**mpaA Murein peptide amidase A in Escherichia coli**

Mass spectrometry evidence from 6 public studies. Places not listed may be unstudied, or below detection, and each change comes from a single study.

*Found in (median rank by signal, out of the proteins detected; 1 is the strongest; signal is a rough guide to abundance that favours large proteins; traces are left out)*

- cultured cells	#1400 of 2200 (3 studies, 1100 to 1700)
- biofilm	#1500 of 2600 (1 study)

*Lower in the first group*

- hfq deletion vs wild type — Escherichia coli K-12 MG1655 cells grown in Gutnick minimal medium and nitrogen-starved for 24 h — 1.3x (n=3)
- glucose plus casamino acids vs glucose only, strain LY177 — Escherichia coli cells grown in M9 minimal medium — 2.4x (n=3)